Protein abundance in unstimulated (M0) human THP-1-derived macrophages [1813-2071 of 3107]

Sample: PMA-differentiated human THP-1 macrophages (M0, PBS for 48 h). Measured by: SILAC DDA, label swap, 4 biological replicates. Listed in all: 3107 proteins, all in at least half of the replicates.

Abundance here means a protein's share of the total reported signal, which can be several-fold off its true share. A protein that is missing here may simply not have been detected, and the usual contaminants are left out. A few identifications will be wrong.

{"gene_name": "CUL2", "share (ppm)": 17, "seen_in": "4/4"}
{"gene_name": "MRPL4", "share (ppm)": 17, "seen_in": "4/4"}
{"gene_name": "RBM47/RBM46/A1CF", "share (ppm)": 17, "seen_in": "4/4"}
{"gene_name": "SNAP23", "share (ppm)": 17, "seen_in": "4/4"}
{"gene_name": "GBP5", "share (ppm)": 17, "seen_in": "4/4"}
{"gene_name": "MYO18A", "share (ppm)": 17, "seen_in": "4/4"}
{"gene_name": "KYAT3", "share (ppm)": 17, "seen_in": "4/4"}
{"gene_name": "UBE4A", "share (ppm)": 17, "seen_in": "4/4"}
{"gene_name": "CHCHD2/CHCHD2P9", "share (ppm)": 16, "seen_in": "4/4"}
{"gene_name": "AHCYL1/AHCYL2", "share (ppm)": 16, "seen_in": "4/4"}
{"gene_name": "UBA5", "share (ppm)": 16, "seen_in": "4/4"}
{"gene_name": "VPS36", "share (ppm)": 16, "seen_in": "4/4"}
{"gene_name": "CPQ", "share (ppm)": 16, "seen_in": "4/4"}
{"gene_name": "AMPD2", "share (ppm)": 16, "seen_in": "4/4"}
{"gene_name": "CCAR1", "share (ppm)": 16, "seen_in": "4/4"}
{"gene_name": "UQCR10", "share (ppm)": 16, "seen_in": "4/4"}
{"gene_name": "PIK3R1/PIK3R3", "share (ppm)": 16, "seen_in": "4/4"}
{"gene_name": "PUM3", "share (ppm)": 16, "seen_in": "4/4"}
{"gene_name": "NOP2", "share (ppm)": 16, "seen_in": "4/4"}
{"gene_name": "CHP1", "share (ppm)": 16, "seen_in": "4/4"}
{"gene_name": "NOL6", "share (ppm)": 16, "seen_in": "4/4"}
{"gene_name": "TRMT10C", "share (ppm)": 16, "seen_in": "4/4"}
{"gene_name": "FAF1", "share (ppm)": 16, "seen_in": "4/4"}
{"gene_name": "PEA15", "share (ppm)": 16, "seen_in": "4/4"}
{"gene_name": "DAGLB", "share (ppm)": 16, "seen_in": "4/4"}
{"gene_name": "ERGIC2", "share (ppm)": 16, "seen_in": "4/4"}
{"gene_name": "LUC7L2/LUC7L", "share (ppm)": 16, "seen_in": "4/4"}
{"gene_name": "PRKAA1", "share (ppm)": 16, "seen_in": "4/4"}
{"gene_name": "FKBP8", "share (ppm)": 16, "seen_in": "4/4"}
{"gene_name": "TBC1D9B/TBC1D9", "share (ppm)": 16, "seen_in": "4/4"}
{"gene_name": "LIPA", "share (ppm)": 16, "seen_in": "4/4"}
{"gene_name": "ITPR1", "share (ppm)": 16, "seen_in": "4/4"}
{"gene_name": "EBNA1BP2", "share (ppm)": 16, "seen_in": "4/4"}
{"gene_name": "FRYL", "share (ppm)": 16, "seen_in": "4/4"}
{"gene_name": "AAK1", "share (ppm)": 16, "seen_in": "4/4"}
{"gene_name": "GMFB", "share (ppm)": 16, "seen_in": "4/4"}
{"gene_name": "ATP6AP1", "share (ppm)": 16, "seen_in": "4/4"}
{"gene_name": "NUP98", "share (ppm)": 16, "seen_in": "4/4"}
{"gene_name": "ARHGAP30", "share (ppm)": 16, "seen_in": "4/4"}
{"gene_name": "DPP9", "share (ppm)": 16, "seen_in": "4/4"}
{"gene_name": "TIA1", "share (ppm)": 16, "seen_in": "4/4"}
{"gene_name": "FLAD1", "share (ppm)": 16, "seen_in": "4/4"}
{"gene_name": "UQCRFS1/UQCRFS1P1", "share (ppm)": 15, "seen_in": "4/4"}
{"gene_name": "DNASE2", "share (ppm)": 15, "seen_in": "4/4"}
{"gene_name": "IRF2BP2/IRF2BPL", "share (ppm)": 15, "seen_in": "4/4"}
{"gene_name": "SRRM1", "share (ppm)": 15, "seen_in": "4/4"}
{"gene_name": "LNPK", "share (ppm)": 15, "seen_in": "4/4"}
{"gene_name": "MRPL28", "share (ppm)": 15, "seen_in": "4/4"}
{"gene_name": "GIGYF2", "share (ppm)": 15, "seen_in": "4/4"}
{"gene_name": "MRPS7", "share (ppm)": 15, "seen_in": "4/4"}
{"gene_name": "MRPL45", "share (ppm)": 15, "seen_in": "4/4"}
{"gene_name": "EEF1E1", "share (ppm)": 15, "seen_in": "4/4"}
{"gene_name": "DTX3L", "share (ppm)": 15, "seen_in": "4/4"}
{"gene_name": "NAA50", "share (ppm)": 15, "seen_in": "4/4"}
{"gene_name": "RCSD1", "share (ppm)": 15, "seen_in": "4/4"}
{"gene_name": "EVI2B", "share (ppm)": 15, "seen_in": "4/4"}
{"gene_name": "RP2", "share (ppm)": 15, "seen_in": "4/4"}
{"gene_name": "BOP1", "share (ppm)": 15, "seen_in": "4/4"}
{"gene_name": "NFKB1", "share (ppm)": 15, "seen_in": "4/4"}
{"gene_name": "PKN1", "share (ppm)": 15, "seen_in": "4/4"}
{"gene_name": "ARHGAP17", "share (ppm)": 15, "seen_in": "4/4"}
{"gene_name": "EMC7", "share (ppm)": 15, "seen_in": "4/4"}
{"gene_name": "MVD", "share (ppm)": 15, "seen_in": "4/4"}
{"gene_name": "NUP160", "share (ppm)": 15, "seen_in": "4/4"}
{"gene_name": "GOT1", "share (ppm)": 15, "seen_in": "4/4"}
{"gene_name": "MRPL44", "share (ppm)": 15, "seen_in": "4/4"}
{"gene_name": "SF3B4", "share (ppm)": 15, "seen_in": "4/4"}
{"gene_name": "ATP5MG", "share (ppm)": 15, "seen_in": "4/4"}
{"gene_name": "DIS3", "share (ppm)": 15, "seen_in": "4/4"}
{"gene_name": "PAIP1", "share (ppm)": 15, "seen_in": "4/4"}
{"gene_name": "YKT6", "share (ppm)": 15, "seen_in": "4/4"}
{"gene_name": "SGPL1", "share (ppm)": 15, "seen_in": "4/4"}
{"gene_name": "GMPPA", "share (ppm)": 15, "seen_in": "4/4"}
{"gene_name": "SMARCA2/SMARCA4", "share (ppm)": 15, "seen_in": "4/4"}
{"gene_name": "NUDT3", "share (ppm)": 15, "seen_in": "4/4"}
{"gene_name": "MRPS30", "share (ppm)": 15, "seen_in": "4/4"}
{"gene_name": "CPSF7", "share (ppm)": 15, "seen_in": "4/4"}
{"gene_name": "LSM8", "share (ppm)": 15, "seen_in": "4/4"}
{"gene_name": "HARS2", "share (ppm)": 15, "seen_in": "2/4"}
{"gene_name": "BRI3BP", "share (ppm)": 14, "seen_in": "4/4"}
{"gene_name": "PDCD5", "share (ppm)": 14, "seen_in": "4/4"}
{"gene_name": "SMCHD1", "share (ppm)": 14, "seen_in": "4/4"}
{"gene_name": "ITGB7", "share (ppm)": 14, "seen_in": "4/4"}
{"gene_name": "TCERG1/TCERG1L", "share (ppm)": 14, "seen_in": "4/4"}
{"gene_name": "MYBBP1A", "share (ppm)": 14, "seen_in": "4/4"}
{"gene_name": "C1orf50", "share (ppm)": 14, "seen_in": "4/4"}
{"gene_name": "PHIP", "share (ppm)": 14, "seen_in": "4/4"}
{"gene_name": "TMEM126A", "share (ppm)": 14, "seen_in": "4/4"}
{"gene_name": "SPI1", "share (ppm)": 14, "seen_in": "4/4"}
{"gene_name": "SAP18", "share (ppm)": 14, "seen_in": "4/4"}
{"gene_name": "CC2D1B", "share (ppm)": 14, "seen_in": "4/4"}
{"gene_name": "NDUFA8", "share (ppm)": 14, "seen_in": "4/4"}
{"gene_name": "PIK3R4", "share (ppm)": 14, "seen_in": "4/4"}
{"gene_name": "DGKZ/DGKI", "share (ppm)": 14, "seen_in": "4/4"}
{"gene_name": "GOSR1", "share (ppm)": 14, "seen_in": "4/4"}
{"gene_name": "MRPL13", "share (ppm)": 14, "seen_in": "4/4"}
{"gene_name": "OTULINL", "share (ppm)": 14, "seen_in": "4/4"}
{"gene_name": "TBC1D13", "share (ppm)": 14, "seen_in": "4/4"}
{"gene_name": "MRPL23", "share (ppm)": 14, "seen_in": "4/4"}
{"gene_name": "LSM7", "share (ppm)": 14, "seen_in": "4/4"}
{"gene_name": "Q6ZSR9", "share (ppm)": 14, "seen_in": "4/4"}
{"gene_name": "HTATIP2", "share (ppm)": 14, "seen_in": "4/4"}
{"gene_name": "SLC2A1", "share (ppm)": 14, "seen_in": "4/4"}
{"gene_name": "PNPLA6", "share (ppm)": 14, "seen_in": "4/4"}
{"gene_name": "BCAS2", "share (ppm)": 14, "seen_in": "4/4"}
{"gene_name": "TM9SF4", "share (ppm)": 14, "seen_in": "4/4"}
{"gene_name": "SLC30A7", "share (ppm)": 14, "seen_in": "4/4"}
{"gene_name": "CSTF2/CSTF2T", "share (ppm)": 14, "seen_in": "4/4"}
{"gene_name": "CD2AP", "share (ppm)": 14, "seen_in": "4/4"}
{"gene_name": "AGT", "share (ppm)": 14, "seen_in": "4/4"}
{"gene_name": "GNAQ/GNA11/GNA14", "share (ppm)": 14, "seen_in": "4/4"}
{"gene_name": "SART3", "share (ppm)": 14, "seen_in": "4/4"}
{"gene_name": "EIF2B5", "share (ppm)": 14, "seen_in": "4/4"}
{"gene_name": "PC", "share (ppm)": 14, "seen_in": "4/4"}
{"gene_name": "CISD2", "share (ppm)": 14, "seen_in": "4/4"}
{"gene_name": "CPSF3", "share (ppm)": 14, "seen_in": "4/4"}
{"gene_name": "CSDE1", "share (ppm)": 13, "seen_in": "4/4"}
{"gene_name": "PPP1R9B", "share (ppm)": 13, "seen_in": "4/4"}
{"gene_name": "MBOAT7", "share (ppm)": 13, "seen_in": "4/4"}
{"gene_name": "NUDT2", "share (ppm)": 13, "seen_in": "4/4"}
{"gene_name": "SYMPK", "share (ppm)": 13, "seen_in": "4/4"}
{"gene_name": "TOR4A", "share (ppm)": 13, "seen_in": "4/4"}
{"gene_name": "GTF3C4", "share (ppm)": 13, "seen_in": "4/4"}
{"gene_name": "SUPT5H", "share (ppm)": 13, "seen_in": "4/4"}
{"gene_name": "CD33", "share (ppm)": 13, "seen_in": "4/4"}
{"gene_name": "PTPA", "share (ppm)": 13, "seen_in": "4/4"}
{"gene_name": "EML4", "share (ppm)": 13, "seen_in": "3/4"}
{"gene_name": "IMPDH1", "share (ppm)": 13, "seen_in": "4/4"}
{"gene_name": "COPS5", "share (ppm)": 13, "seen_in": "4/4"}
{"gene_name": "VMP1", "share (ppm)": 13, "seen_in": "4/4"}
{"gene_name": "ZWILCH", "share (ppm)": 13, "seen_in": "4/4"}
{"gene_name": "GTPBP4", "share (ppm)": 13, "seen_in": "4/4"}
{"gene_name": "PARP14", "share (ppm)": 13, "seen_in": "4/4"}
{"gene_name": "CHMP4B", "share (ppm)": 13, "seen_in": "4/4"}
{"gene_name": "UNC93B1", "share (ppm)": 13, "seen_in": "4/4"}
{"gene_name": "NIT1", "share (ppm)": 13, "seen_in": "4/4"}
{"gene_name": "STAT2", "share (ppm)": 13, "seen_in": "4/4"}
{"gene_name": "ABHD11", "share (ppm)": 13, "seen_in": "4/4"}
{"gene_name": "CPSF1", "share (ppm)": 13, "seen_in": "4/4"}
{"gene_name": "WDFY1", "share (ppm)": 13, "seen_in": "4/4"}
{"gene_name": "PPP1CC", "share (ppm)": 13, "seen_in": "4/4"}
{"gene_name": "FRMD8", "share (ppm)": 13, "seen_in": "4/4"}
{"gene_name": "NAE1", "share (ppm)": 13, "seen_in": "4/4"}
{"gene_name": "MTREX", "share (ppm)": 13, "seen_in": "4/4"}
{"gene_name": "ABCF1", "share (ppm)": 13, "seen_in": "4/4"}
{"gene_name": "PRRC2A", "share (ppm)": 13, "seen_in": "4/4"}
{"gene_name": "CUL1", "share (ppm)": 13, "seen_in": "4/4"}
{"gene_name": "ARFIP1", "share (ppm)": 13, "seen_in": "4/4"}
{"gene_name": "CDK5", "share (ppm)": 13, "seen_in": "4/4"}
{"gene_name": "NT5DC1", "share (ppm)": 13, "seen_in": "4/4"}
{"gene_name": "NHERF1", "share (ppm)": 13, "seen_in": "4/4"}
{"gene_name": "CARD9", "share (ppm)": 13, "seen_in": "4/4"}
{"gene_name": "OXSR1", "share (ppm)": 13, "seen_in": "4/4"}
{"gene_name": "EEF1A2", "share (ppm)": 12, "seen_in": "4/4"}
{"gene_name": "CYP51A1", "share (ppm)": 12, "seen_in": "4/4"}
{"gene_name": "HIBCH", "share (ppm)": 12, "seen_in": "4/4"}
{"gene_name": "ATG5", "share (ppm)": 12, "seen_in": "4/4"}
{"gene_name": "COPS8", "share (ppm)": 12, "seen_in": "4/4"}
{"gene_name": "CARS2", "share (ppm)": 12, "seen_in": "4/4"}
{"gene_name": "PI4K2A", "share (ppm)": 12, "seen_in": "4/4"}
{"gene_name": "OGT", "share (ppm)": 12, "seen_in": "4/4"}
{"gene_name": "SUN2", "share (ppm)": 12, "seen_in": "4/4"}
{"gene_name": "TYROBP", "share (ppm)": 12, "seen_in": "4/4"}
{"gene_name": "TAOK3", "share (ppm)": 12, "seen_in": "4/4"}
{"gene_name": "PCNP", "share (ppm)": 12, "seen_in": "4/4"}
{"gene_name": "MED23", "share (ppm)": 12, "seen_in": "4/4"}
{"gene_name": "SPTAN1", "share (ppm)": 12, "seen_in": "4/4"}
{"gene_name": "EEA1", "share (ppm)": 12, "seen_in": "4/4"}
{"gene_name": "ARHGEF6", "share (ppm)": 12, "seen_in": "4/4"}
{"gene_name": "HDDC2", "share (ppm)": 12, "seen_in": "4/4"}
{"gene_name": "FXR1", "share (ppm)": 12, "seen_in": "4/4"}
{"gene_name": "CUL3", "share (ppm)": 12, "seen_in": "4/4"}
{"gene_name": "CDC73", "share (ppm)": 12, "seen_in": "4/4"}
{"gene_name": "NT5E", "share (ppm)": 12, "seen_in": "4/4"}
{"gene_name": "IFI44", "share (ppm)": 12, "seen_in": "3/4"}
{"gene_name": "TXN2", "share (ppm)": 12, "seen_in": "4/4"}
{"gene_name": "DHCR7", "share (ppm)": 12, "seen_in": "4/4"}
{"gene_name": "FIP1L1", "share (ppm)": 12, "seen_in": "4/4"}
{"gene_name": "TACC1", "share (ppm)": 12, "seen_in": "4/4"}
{"gene_name": "DUT", "share (ppm)": 12, "seen_in": "4/4"}
{"gene_name": "GGA2", "share (ppm)": 12, "seen_in": "4/4"}
{"gene_name": "DENND3", "share (ppm)": 12, "seen_in": "4/4"}
{"gene_name": "HGH1", "share (ppm)": 12, "seen_in": "4/4"}
{"gene_name": "CPNE2/CPNE9/CPNE4/…", "share (ppm)": 12, "seen_in": "4/4"}
{"gene_name": "OTULIN", "share (ppm)": 12, "seen_in": "4/4"}
{"gene_name": "ISOC1", "share (ppm)": 12, "seen_in": "4/4"}
{"gene_name": "MRPS35", "share (ppm)": 12, "seen_in": "4/4"}
{"gene_name": "PEX11B", "share (ppm)": 12, "seen_in": "4/4"}
{"gene_name": "FIS1", "share (ppm)": 12, "seen_in": "4/4"}
{"gene_name": "TK2", "share (ppm)": 12, "seen_in": "4/4"}
{"gene_name": "SNTB1", "share (ppm)": 12, "seen_in": "4/4"}
{"gene_name": "KPNA3", "share (ppm)": 11, "seen_in": "4/4"}
{"gene_name": "RBM15", "share (ppm)": 11, "seen_in": "4/4"}
{"gene_name": "MRPL47", "share (ppm)": 11, "seen_in": "4/4"}
{"gene_name": "USP10", "share (ppm)": 11, "seen_in": "4/4"}
{"gene_name": "TNFAIP8", "share (ppm)": 11, "seen_in": "4/4"}
{"gene_name": "GALT", "share (ppm)": 11, "seen_in": "4/4"}
{"gene_name": "ATP2B1/ATP2B2", "share (ppm)": 11, "seen_in": "4/4"}
{"gene_name": "EPB41L3", "share (ppm)": 11, "seen_in": "4/4"}
{"gene_name": "AP1S2", "share (ppm)": 11, "seen_in": "4/4"}
{"gene_name": "SLC8A1", "share (ppm)": 11, "seen_in": "4/4"}
{"gene_name": "SLC25A32", "share (ppm)": 11, "seen_in": "4/4"}
{"gene_name": "WDR5", "share (ppm)": 11, "seen_in": "4/4"}
{"gene_name": "PPME1", "share (ppm)": 11, "seen_in": "4/4"}
{"gene_name": "RBM12", "share (ppm)": 11, "seen_in": "4/4"}
{"gene_name": "MRPL37", "share (ppm)": 11, "seen_in": "4/4"}
{"gene_name": "EPS15", "share (ppm)": 11, "seen_in": "4/4"}
{"gene_name": "MRE11", "share (ppm)": 11, "seen_in": "4/4"}
{"gene_name": "POLR2B", "share (ppm)": 11, "seen_in": "4/4"}
{"gene_name": "PMVK", "share (ppm)": 11, "seen_in": "4/4"}
{"gene_name": "PAPSS1", "share (ppm)": 11, "seen_in": "4/4"}
{"gene_name": "NPTN", "share (ppm)": 11, "seen_in": "4/4"}
{"gene_name": "CHTOP", "share (ppm)": 11, "seen_in": "4/4"}
{"gene_name": "DYNLT1", "share (ppm)": 11, "seen_in": "4/4"}
{"gene_name": "DRAP1", "share (ppm)": 11, "seen_in": "4/4"}
{"gene_name": "IGFLR1", "share (ppm)": 11, "seen_in": "3/4"}
{"gene_name": "ARL6IP1", "share (ppm)": 11, "seen_in": "4/4"}
{"gene_name": "UBXN7", "share (ppm)": 11, "seen_in": "4/4"}
{"gene_name": "RAB9A/RAB9B", "share (ppm)": 11, "seen_in": "4/4"}
{"gene_name": "SIL1", "share (ppm)": 11, "seen_in": "4/4"}
{"gene_name": "ANKFY1", "share (ppm)": 11, "seen_in": "4/4"}
{"gene_name": "GMPPB", "share (ppm)": 11, "seen_in": "4/4"}
{"gene_name": "SF3B6", "share (ppm)": 11, "seen_in": "4/4"}
{"gene_name": "PARP10", "share (ppm)": 11, "seen_in": "4/4"}
{"gene_name": "RALB", "share (ppm)": 11, "seen_in": "4/4"}
{"gene_name": "UBE2G2", "share (ppm)": 11, "seen_in": "4/4"}
{"gene_name": "ARHGAP9", "share (ppm)": 11, "seen_in": "4/4"}
{"gene_name": "HEATR1", "share (ppm)": 11, "seen_in": "4/4"}
{"gene_name": "ILKAP", "share (ppm)": 11, "seen_in": "4/4"}
{"gene_name": "WASHC4", "share (ppm)": 11, "seen_in": "4/4"}
{"gene_name": "RABGGTB", "share (ppm)": 11, "seen_in": "4/4"}
{"gene_name": "NEK7/NEK6", "share (ppm)": 11, "seen_in": "4/4"}
{"gene_name": "TFCP2/TFCP2L1", "share (ppm)": 11, "seen_in": "4/4"}
{"gene_name": "LMAN2L", "share (ppm)": 11, "seen_in": "4/4"}
{"gene_name": "ISOC2", "share (ppm)": 11, "seen_in": "4/4"}
{"gene_name": "HINT3", "share (ppm)": 10, "seen_in": "4/4"}
{"gene_name": "VAPB", "share (ppm)": 10, "seen_in": "4/4"}
{"gene_name": "TKFC", "share (ppm)": 10, "seen_in": "4/4"}
{"gene_name": "DCTN1", "share (ppm)": 10, "seen_in": "4/4"}
{"gene_name": "MTX2", "share (ppm)": 10, "seen_in": "4/4"}
{"gene_name": "SEPHS2", "share (ppm)": 10, "seen_in": "4/4"}
{"gene_name": "TSFM", "share (ppm)": 10, "seen_in": "4/4"}
{"gene_name": "CTNND1", "share (ppm)": 10, "seen_in": "4/4"}
{"gene_name": "HTRA2", "share (ppm)": 10, "seen_in": "4/4"}
{"gene_name": "AGPAT1", "share (ppm)": 10, "seen_in": "4/4"}
{"gene_name": "EPS15L1", "share (ppm)": 10, "seen_in": "4/4"}
{"gene_name": "RDH11", "share (ppm)": 10, "seen_in": "4/4"}
{"gene_name": "PES1", "share (ppm)": 10, "seen_in": "4/4"}
{"gene_name": "PIGT", "share (ppm)": 10, "seen_in": "4/4"}
{"gene_name": "NUMA1", "share (ppm)": 10, "seen_in": "4/4"}
{"gene_name": "PUDP", "share (ppm)": 10, "seen_in": "4/4"}
{"gene_name": "NUP107", "share (ppm)": 10, "seen_in": "4/4"}
{"gene_name": "BIN2", "share (ppm)": 10, "seen_in": "4/4"}
{"gene_name": "PARP9", "share (ppm)": 10, "seen_in": "4/4"}
{"gene_name": "ALG2", "share (ppm)": 10, "seen_in": "4/4"}
{"gene_name": "RAB27A/RAB27B", "share (ppm)": 10, "seen_in": "4/4"}
{"gene_name": "HCK", "share (ppm)": 10, "seen_in": "4/4"}
{"gene_name": "MSR1", "share (ppm)": 10, "seen_in": "4/4"}
{"gene_name": "AQR", "share (ppm)": 10, "seen_in": "4/4"}